Mus musculus Dnai4 Dynein axonemal intermediate chain 4

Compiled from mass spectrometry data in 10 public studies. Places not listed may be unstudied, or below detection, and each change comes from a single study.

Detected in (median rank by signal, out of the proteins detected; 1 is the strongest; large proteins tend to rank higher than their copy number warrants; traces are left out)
  sperm	#1100 of 4600 (2 studies, 1100 to 1200)
  cortical GFP-negative cells	#2000 of 3900 (2 studies, 1600 to 2400)
  round spermatids	#2800 of 6100 (2 studies, 2500 to 3000)
  testis	#3400 of 5900 (3 studies, 2100 to 4200)
  forebrain	#4500 of 7600 (1 study)

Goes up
  sorted male germ cells from mouse testis; early diplotene vs late pachytene spermatocytes: 4x (n=3)

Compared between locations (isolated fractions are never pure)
  Mus musculus; GFP-positive interneurons vs GFP-negative cells, both sham: 1.6x lower (n=6)